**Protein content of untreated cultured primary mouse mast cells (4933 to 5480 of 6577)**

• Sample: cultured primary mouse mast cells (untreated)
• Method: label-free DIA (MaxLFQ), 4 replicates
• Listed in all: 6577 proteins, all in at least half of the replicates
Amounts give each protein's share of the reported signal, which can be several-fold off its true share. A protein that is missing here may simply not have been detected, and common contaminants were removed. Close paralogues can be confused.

Rank	Gene	Share (ppm)	Found in
4933	Cnot11	10	4/4
4934	Rit1	10	4/4
4935	Zcchc7	10	4/4
4936	Tom1l1	10	4/4
4937	Sorbs1	10	4/4
4938	Recql5	10	4/4
4939	Taf7	10	4/4
4940	Secisbp2	10	4/4
4941	Mrps7	10	4/4
4942	Srfbp1	10	4/4
4943	Anln	10	4/4
4944	Mis12	10	4/4
4945	Cenpe	10	4/4
4946	Msrb2	10	4/4
4947	Mpc1	10	4/4
4948	Ddx55	10	4/4
4949	Ube2j1	10	4/4
4950	Cpped1	10	4/4
4951	Thoc5	10	4/4
4952	Zhx1	10	4/4
4953	Sco2	10	4/4
4954	Rbsn	10	4/4
4955	Mgmt	10	4/4
4956	Ska3	10	4/4
4957	Sntb2	10	4/4
4958	Pcbp3	10	4/4
4959	Wls	10	4/4
4960	Nfrkb	10	4/4
4961	Tm7sf3	10	4/4
4962	Oaf	10	4/4
4963	Cd99l2	10	4/4
4964	Fndc3a	10	4/4
4965	Nfxl1	10	4/4
4966	Hmces	10	4/4
4967	Brwd1	10	4/4
4968	Ecd	10	4/4
4969	Il1r2	10	4/4
4970	Cul4a	10	4/4
4971	Cryzl1	9.9	4/4
4972	Psme4	9.9	4/4
4973	Ifi47	9.9	4/4
4974	Fzd7	9.9	4/4
4975	Trappc2l	9.9	4/4
4976	Cpsf2	9.9	4/4
4977	Vps37a	9.9	4/4
4978	Mtf2	9.9	4/4
4979	Itga9	9.9	4/4
4980	Prim1	9.9	4/4
4981	Helz2	9.9	4/4
4982	Cactin	9.9	4/4
4983	Znf106	9.9	4/4
4984	Mcat	9.9	4/4
4985	Rfx1	9.9	4/4
4986	Mkrn2	9.9	4/4
4987	Vezt	9.9	4/4
4988	Snip1	9.9	4/4
4989	Baz2b	9.9	4/4
4990	Gsk3a	9.8	4/4
4991	Nudt16l1	9.8	4/4
4992	Ccnt2	9.8	4/4
4993	Arfrp1	9.8	4/4
4994	Abca9	9.8	4/4
4995	Nbas	9.8	4/4
4996	Mms22l	9.8	3/4
4997	Sipa1l3	9.8	4/4
4998	Nme3	9.8	4/4
4999	Abcb10	9.8	4/4
5000	Slc7a1	9.8	4/4
5001	Fam83h	9.8	4/4
5002	Hspa1l	9.8	4/4
5003	Znf609	9.8	4/4
5004	Ttc7b	9.8	4/4
5005	Tbc1d25	9.7	4/4
5006	Spryd7	9.7	4/4
5007	Slx4ip	9.7	4/4
5008	Inafm2	9.7	4/4
5009	LRWD1	9.7	4/4
5010	Slc31a1	9.7	4/4
5011	Vps13a	9.7	4/4
5012	Golga1	9.7	4/4
5013	Arnt	9.7	4/4
5014	Adar	9.7	4/4
5015	Gpn1	9.7	4/4
5016	Ttf1	9.7	4/4
5017	Zfp444	9.6	4/4
5018	Topbp1	9.6	4/4
5019	Tcf20	9.6	4/4
5020	Sp1	9.6	4/4
5021	Usp34	9.6	4/4
5022	Pmm1	9.6	4/4
5023	Zmym4	9.6	4/4
5024	Phf20l1	9.6	4/4
5025	Nlrx1	9.6	4/4
5026	Psmg2	9.6	4/4
5027	Ccdc51	9.6	4/4
5028	Cntn4	9.6	4/4
5029	Akap10	9.6	4/4
5030	Srr	9.6	4/4
5031	Scnm1	9.6	4/4
5032	Rsbn1	9.6	4/4
5033	Exog	9.6	4/4
5034	Entpd3	9.6	4/4
5035	Reep4	9.6	4/4
5036	Ctdspl	9.6	4/4
5037	Dnajb14	9.6	4/4
5038	Zmym2	9.6	4/4
5039	Sh2b1	9.6	4/4
5040	Chd1	9.6	4/4
5041	Cfl2	9.5	3/4
5042	Armc10	9.5	4/4
5043	Smim29	9.5	4/4
5044	Ginm1	9.5	4/4
5045	Tmem181a	9.5	4/4
5046	Lrrc41	9.5	4/4
5047	Mrpl45	9.5	4/4
5048	Pi4k2b	9.5	4/4
5049	Mcee	9.5	4/4
5050	Eaf1	9.5	4/4
5051	Tfpt	9.5	4/4
5052	Tk1	9.5	4/4
5053	Taf6	9.5	4/4
5054	Rimoc1	9.5	4/4
5055	Map3k6	9.5	4/4
5056	Ibtk	9.5	4/4
5057	Gcdh	9.5	3/4
5058	Sphk2	9.5	4/4
5059	Zmat3	9.5	4/4
5060	Ino80b	9.4	4/4
5061	Mettl7a1	9.4	4/4
5062	Kdm4b	9.4	4/4
5063	Postn	9.4	3/4
5064	Gon4l	9.4	4/4
5065	Wfs1	9.4	4/4
5066	Elp5	9.4	4/4
5067	Cep131	9.4	4/4
5068	Ankrd49	9.4	4/4
5069	Gbe1	9.4	4/4
5070	Eef1akmt4-Ece2/Eef1akmt4	9.4	4/4
5071	Clic6/Clic5	9.4	4/4
5072	Abcd4	9.4	4/4
5073	Mtres1	9.3	4/4
5074	Ggps1	9.3	4/4
5075	Znf668	9.3	4/4
5076	Sigmar1	9.3	4/4
5077	Ivd	9.3	4/4
5078	Hells	9.3	4/4
5079	Arhgap11a	9.3	4/4
5080	Cd300ld3	9.3	4/4
5081	Erich1	9.3	4/4
5082	Pop4	9.3	4/4
5083	Nsmce2	9.3	4/4
5084	Dgki	9.3	4/4
5085	Mcmbp	9.3	4/4
5086	Ccr1	9.2	3/4
5087	Rab29	9.2	4/4
5088	Crot	9.2	4/4
5089	Rabggtb	9.2	4/4
5090	Marf1	9.2	4/4
5091	Tyw1	9.2	4/4
5092	Minpp1	9.2	4/4
5093	Phaf1	9.2	4/4
5094	Slc39a10	9.2	4/4
5095	Qsox1	9.1	4/4
5096	Trpm7	9.1	4/4
5097	Gm7694	9.1	3/4
5098	Snx7	9.1	4/4
5099	Prickle1	9.1	4/4
5100	Dcaf11	9.1	4/4
5101	Arfgef1	9.1	4/4
5102	Mzt2	9.1	3/4
5103	Meis1	9.1	4/4
5104	Spsb2	9.1	4/4
5105	Tp53rkb	9.1	4/4
5106	Trafd1	9.1	4/4
5107	Atp13a3	9.1	4/4
5108	Armcx3	9.1	4/4
5109	Brcc3	9.1	4/4
5110	Pex1	9.1	4/4
5111	Polr2h	9.1	4/4
5112	Inpp5f	9	4/4
5113	Bhlhe40	9	4/4
5114	Cdc37l1	9	4/4
5115	R3hdm2	9	4/4
5116	Kifbp	9	4/4
5117	Naa25	9	4/4
5118	Bicra	9	4/4
5119	Nkapd1	9	4/4
5120	Gask1b	9	4/4
5121	Eif1ad	9	4/4
5122	Mettl14	9	3/4
5123	Arhgef18	9	4/4
5124	Myl6b	9	4/4
5125	Cox19	9	4/4
5126	Gtf3c1	9	4/4
5127	Ankrd44	9	4/4
5128	Zmat4	9	4/4
5129	Cyb5r1	9	4/4
5130	Ogfod1	9	4/4
5131	Kif16b	9	4/4
5132	Arfip2	9	4/4
5133	Hif1an	9	4/4
5134	Pabir2	9	4/4
5135	Dap3	8.9	4/4
5136	Tmem50a	8.9	4/4
5137	Tusc2	8.9	4/4
5138	Clpp	8.9	4/4
5139	Nol9	8.9	4/4
5140	Abcb7	8.9	4/4
5141	Nfx1	8.9	4/4
5142	Cebpz	8.9	4/4
5143	Pear1	8.9	4/4
5144	Ubr1	8.9	4/4
5145	Cyld	8.9	4/4
5146	Agl	8.9	4/4
5147	Mtmr14	8.9	4/4
5148	Gstt3	8.8	4/4
5149	Gltp	8.8	4/4
5150	Stard3nl	8.8	4/4
5151	Selenot	8.8	4/4
5152	Zeb1	8.8	4/4
5153	Tmem33	8.8	4/4
5154	Ecsit	8.8	4/4
5155	Map3k20	8.8	4/4
5156	Slc20a1	8.8	4/4
5157	Mon1b	8.8	4/4
5158	Stk11ip	8.8	4/4
5159	N4bp1	8.8	4/4
5160	Golt1b	8.8	4/4
5161	Iqce	8.8	4/4
5162	Sorbs2	8.8	4/4
5163	Oard1	8.7	4/4
5164	Xpo7	8.7	4/4
5165	Mprip	8.7	4/4
5166	Nup37	8.7	4/4
5167	Q8C3W1	8.7	4/4
5168	Jmjd1c	8.7	4/4
5169	Cables2	8.7	4/4
5170	Tmem11	8.7	4/4
5171	Eif2ak4	8.7	4/4
5172	Tha1	8.7	4/4
5173	Sacs	8.6	4/4
5174	Kdm4c	8.6	4/4
5175	Megf8	8.6	4/4
5176	Znf513	8.6	4/4
5177	Alg11	8.6	4/4
5178	Shcbp1	8.6	4/4
5179	Get4	8.6	4/4
5180	Knstrn	8.6	4/4
5181	Bltp1	8.6	4/4
5182	Klhl9	8.6	4/4
5183	Cntln	8.6	4/4
5184	Gne	8.6	4/4
5185	Glmn	8.6	4/4
5186	Rbp1	8.6	4/4
5187	Pdk3	8.6	4/4
5188	Lif	8.6	4/4
5189	Pak4	8.6	4/4
5190	Vkorc1l1	8.6	4/4
5191	Ulk1	8.6	4/4
5192	Naa38	8.5	4/4
5193	Mettl13	8.5	4/4
5194	Polr3e	8.5	4/4
5195	Cers2	8.5	4/4
5196	Zkscan3	8.5	4/4
5197	Yju2	8.5	4/4
5198	Smc5	8.5	4/4
5199	Atg4a	8.5	4/4
5200	Ap5z1	8.5	4/4
5201	Mocos	8.5	4/4
5202	Capn7	8.5	4/4
5203	Mlxip	8.5	4/4
5204	Zdhhc6	8.5	4/4
5205	Pank4	8.5	4/4
5206	Katna1	8.5	4/4
5207	Tespa1	8.5	4/4
5208	Q5EBG8	8.4	4/4
5209	Ankrd28	8.4	4/4
5210	Parp14	8.4	4/4
5211	Rgl3	8.4	4/4
5212	Fuom	8.4	4/4
5213	Camlg	8.4	4/4
5214	Tmcc1	8.4	4/4
5215	Polr3c	8.4	4/4
5216	Nsl1	8.4	4/4
5217	Rpain	8.4	4/4
5218	Notch1	8.4	4/4
5219	Zdhhc13	8.4	4/4
5220	Anxa3	8.4	4/4
5221	Rbl2	8.4	4/4
5222	Taf6l	8.4	4/4
5223	Rab2b	8.4	4/4
5224	Plekhg5	8.4	4/4
5225	Gpr141	8.3	3/4
5226	Stk11	8.3	4/4
5227	Hat1	8.3	4/4
5228	Zfpl1	8.3	4/4
5229	Polr3a	8.3	4/4
5230	Tex10	8.3	4/4
5231	rp9	8.3	4/4
5232	Ambra1	8.3	4/4
5233	Alg9	8.3	4/4
5234	Yeats2	8.3	4/4
5235	Dgcr8	8.3	4/4
5236	Tars3	8.3	4/4
5237	Prune2	8.3	4/4
5238	Il1rap	8.3	4/4
5239	Svip	8.2	4/4
5240	Ntaq1	8.2	4/4
5241	Cnot7	8.2	4/4
5242	Arl5a	8.2	4/4
5243	Sgms2	8.2	4/4
5244	Rcan1	8.2	4/4
5245	Cdc42bpa	8.2	4/4
5246	Alad	8.2	4/4
5247	Fchsd1	8.2	4/4
5248	Wdr74	8.2	4/4
5249	Tfe3	8.2	4/4
5250	Pde4a	8.2	4/4
5251	Peak1	8.2	4/4
5252	Ireb2	8.2	4/4
5253	Cinp	8.2	3/4
5254	Thoc3	8.2	4/4
5255	Pask	8.2	4/4
5256	Stard4	8.2	4/4
5257	Ttc38	8.1	4/4
5258	Spred1	8.1	4/4
5259	Zfp180	8.1	4/4
5260	Parp12	8.1	4/4
5261	Mrps15	8.1	4/4
5262	Errfi1	8.1	4/4
5263	Noc4l	8.1	4/4
5264	Taok1	8.1	4/4
5265	Lias	8.1	4/4
5266	Uri1	8.1	4/4
5267	Ints9	8.1	4/4
5268	Hdhd3	8.1	4/4
5269	Arl14ep	8.1	4/4
5270	Ndst1	8.1	4/4
5271	Nectin1	8.1	4/4
5272	Aifm2	8.1	4/4
5273	Utp20	8.1	4/4
5274	Slc4a7	8.1	4/4
5275	Helb	8.1	4/4
5276	Map2k6	8.1	4/4
5277	Antkmt	8.1	4/4
5278	Wdr45b	8.1	4/4
5279	Btbd8	8.1	4/4
5280	Tlk2	8.1	4/4
5281	Atg2a	8.1	4/4
5282	Nsa2	8	4/4
5283	Smad4	8	4/4
5284	Rnf31	8	4/4
5285	Pold2	8	4/4
5286	Cd72	8	4/4
5287	Sugp2	8	4/4
5288	Anapc4	8	4/4
5289	Ddx50	8	4/4
5290	Mtpap	8	4/4
5291	Calca	8	4/4
5292	Snx8	8	4/4
5293	Tank	8	4/4
5294	Nsrp1	8	4/4
5295	Natd1	8	4/4
5296	Dph3	8	4/4
5297	Ntpcr	8	4/4
5298	Hook2	8	4/4
5299	Arl13b	8	4/4
5300	Orc1	8	4/4
5301	Ndufa3	8	4/4
5302	Abhd4	8	4/4
5303	Uhrf2	8	4/4
5304	Mettl16	8	4/4
5305	Zfp217	7.9	4/4
5306	Gtf2h5	7.9	4/4
5307	Tada1	7.9	4/4
5308	Dapk1	7.9	4/4
5309	Ndufaf1	7.9	4/4
5310	Chchd6	7.9	4/4
5311	Ap1ar	7.9	4/4
5312	Mief1	7.9	4/4
5313	Degs1	7.9	4/4
5314	Itpkb	7.9	4/4
5315	Asah1	7.9	4/4
5316	Ldlrap1	7.9	4/4
5317	Haus5	7.9	4/4
5318	Hsf1	7.9	4/4
5319	Bola3	7.9	4/4
5320	Man2a2	7.9	4/4
5321	Cdkn2d	7.8	4/4
5322	Slc46a1	7.8	4/4
5323	Hmox1	7.8	4/4
5324	Tmem68	7.8	4/4
5325	Ppm1f	7.8	4/4
5326	Ccdc61	7.8	4/4
5327	Tipin	7.8	4/4
5328	Ezh2	7.8	4/4
5329	Katnal1	7.8	4/4
5330	Atp9b	7.8	4/4
5331	Rnf135	7.8	4/4
5332	Chm	7.8	4/4
5333	Hdgfl3	7.7	4/4
5334	Nsd1	7.7	4/4
5335	Tmbim6	7.7	4/4
5336	Endog	7.7	4/4
5337	Hibch	7.7	4/4
5338	Pus7l	7.7	4/4
5339	Tmppe	7.7	4/4
5340	Ak6	7.7	4/4
5341	Dnaaf3	7.7	4/4
5342	Tmem126a	7.7	4/4
5343	Traf7	7.7	4/4
5344	Taok2	7.7	4/4
5345	Chaf1b	7.7	4/4
5346	Ercc4	7.7	4/4
5347	Med24	7.7	4/4
5348	Lancl1	7.6	4/4
5349	Mnt	7.6	4/4
5350	Mak16	7.6	4/4
5351	Rnf6	7.6	4/4
5352	Ppcs	7.6	4/4
5353	Irak1	7.6	4/4
5354	Eif1a	7.6	4/4
5355	Abcc4	7.6	4/4
5356	Rbm43	7.6	4/4
5357	Supt7l	7.6	4/4
5358	D030056L22Rik	7.5	4/4
5359	Sepsecs	7.5	4/4
5360	Ndel1	7.5	4/4
5361	Tstd3	7.5	4/4
5362	Ctif	7.5	4/4
5363	Taf5	7.5	4/4
5364	Top3b	7.5	4/4
5365	Noc3l	7.5	4/4
5366	Wdr73	7.5	4/4
5367	Slc16a1	7.5	4/4
5368	Trex1	7.5	4/4
5369	Med21	7.5	4/4
5370	Dtd1	7.5	4/4
5371	Amer1	7.5	4/4
5372	Ahdc1	7.5	4/4
5373	Zc3h10	7.5	4/4
5374	C2cd6	7.5	2/4
5375	Glrx	7.5	4/4
5376	Myo9a	7.5	4/4
5377	Trappc13	7.5	4/4
5378	Pir	7.5	4/4
5379	Nfs1	7.5	4/4
5380	Ice1	7.4	4/4
5381	Ccdc71l	7.4	4/4
5382	Ttc13	7.4	4/4
5383	Zc3h12a	7.4	4/4
5384	Atg5	7.4	4/4
5385	Taf1	7.4	4/4
5386	Pex11b	7.4	4/4
5387	Tyk2	7.4	4/4
5388	Cbr4	7.4	4/4
5389	Nrros	7.4	4/4
5390	Gimap5	7.4	4/4
5391	Proser1	7.4	4/4
5392	Ston2	7.4	4/4
5393	Zfp280d	7.4	4/4
5394	Romo1	7.4	4/4
5395	Maged2	7.4	4/4
5396	Cox16	7.4	4/4
5397	Tubgcp6	7.4	4/4
5398	H6pd	7.4	4/4
5399	Lrrc8a	7.4	4/4
5400	Nsun6	7.4	4/4
5401	Ino80d	7.4	4/4
5402	Tfdp1	7.4	4/4
5403	B4galt1	7.3	4/4
5404	Tmlhe	7.3	4/4
5405	Copz2	7.3	4/4
5406	Ipo8	7.3	4/4
5407	Zfp869	7.3	4/4
5408	Aldh6a1	7.3	4/4
5409	Rmdn1	7.3	4/4
5410	Inip	7.3	4/4
5411	Psrc1	7.3	4/4
5412	Ndufaf5	7.3	4/4
5413	Tm6sf1	7.3	4/4
5414	Plch1	7.3	4/4
5415	Sipa1l1	7.3	4/4
5416	Klc3	7.3	4/4
5417	Pcif1	7.3	4/4
5418	Prkx	7.3	4/4
5419	Lmf2	7.3	4/4
5420	Gemin8	7.3	4/4
5421	Znf281	7.3	4/4
5422	Cyp2d22	7.3	4/4
5423	Nme7	7.3	4/4
5424	Trps1	7.3	4/4
5425	C2cd5	7.3	4/4
5426	Patz1	7.3	4/4
5427	Incenp	7.2	4/4
5428	Zfyve27	7.2	4/4
5429	Clasrp	7.2	4/4
5430	Prss34	7.2	4/4
5431	Mlh1	7.2	4/4
5432	Mrps2	7.2	4/4
5433	Carm1	7.2	4/4
5434	Syp	7.2	4/4
5435	Jun	7.2	4/4
5436	Wdr24	7.2	4/4
5437	Xpnpep3	7.2	4/4
5438	Mab21l1	7.2	4/4
5439	Tigar	7.2	4/4
5440	Oxld1	7.2	4/4
5441	Septin8	7.2	4/4
5442	Krit1	7.2	4/4
5443	Bag2	7.1	4/4
5444	Kctd2	7.1	4/4
5445	Stk26	7.1	4/4
5446	Tnfsf12	7.1	4/4
5447	Hcfc2	7.1	4/4
5448	Rcl1	7.1	4/4
5449	Zbtb1	7.1	4/4
5450	Hmg20b	7.1	4/4
5451	Haus7	7.1	4/4
5452	Sp140	7.1	4/4
5453	Hacl1	7.1	4/4
5454	Hipk3	7.1	3/4
5455	Tmem165	7.1	4/4
5456	Ripor2	7.1	4/4
5457	Crybg3	7.1	4/4
5458	Mrps24	7.1	4/4
5459	Zmym3	7	4/4
5460	Sh2d1b	7	4/4
5461	Ccdc174	7	4/4
5462	Hmbox1	7	4/4
5463	Ulk3	7	4/4
5464	Cdkal1	7	4/4
5465	Med20	7	4/4
5466	Papolg	7	3/4
5467	Sync	7	4/4
5468	Spata2l	7	4/4
5469	Plin2	7	3/4
5470	Ndufa6	7	4/4
5471	Ctr9	7	4/4
5472	Ccdc91	7	4/4
5473	Polr3d	7	4/4
5474	Chuk	7	4/4
5475	Avl9	7	4/4
5476	Fam76a	7	4/4
5477	Pdcd7	7	4/4
5478	Inpp1	6.9	4/4
5479	Angel2	6.9	4/4
5480	Polr2i	6.9	4/4